Translocon-associated protein subunit gamma (SSR3), Sus scrofa

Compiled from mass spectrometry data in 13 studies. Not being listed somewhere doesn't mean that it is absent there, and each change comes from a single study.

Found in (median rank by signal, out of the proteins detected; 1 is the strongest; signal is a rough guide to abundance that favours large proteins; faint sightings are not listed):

* jejunum	rank 280 of 3500 (1 study)
* ileum	rank 320 of 3300 (1 study)
* pancreas	rank 500 of 6500 (2 studies, 490 to 500)
* granulosa cells	rank 680 of 4300 (1 study)
* pancreatic ductal organoids	rank 1000 of 8300 (1 study)
* duodenum	rank 800 of 3500 (1 study)
* proximal colon	rank 980 of 3500 (1 study)
* lung	rank 1300 of 6100 (1 study)
* longissimus dorsi muscle	rank 1300 of 5100 (1 study)
* pituitary gland	rank 1600 of 6400 (1 study)
* cecum	rank 1300 of 3500 (1 study)
* IPEC-J2 cells (Sus scrofa with Salmonella enterica)	rank 1000 of 2100 (1 study)
* IPEC-J2 cells	rank 1200 of 2000 (1 study)
* liver	rank 1200 of 1900 (1 study)
* endometrium	rank 2100 of 5100 (1 study)
* left atrium	rank 3600 of 5200 (1 study)

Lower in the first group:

* 240 days vs 60 days of age — backfat of Ningxiang barrow pigs — 1.5-fold (n=3)
* 360 days vs 60 days of age — backfat of Ningxiang barrow pigs — 1.3-fold (n=3)
* 6 months vs 0 months old, large-body Lijiang pigs — longissimus dorsi muscle of large-body Lijiang pigs — 2.7-fold (n=3)
* endpoint after lavage and harmful ventilation vs before injury — lung biopsies of anaesthetised Yorkshire pigs — 3.3-fold (n=2)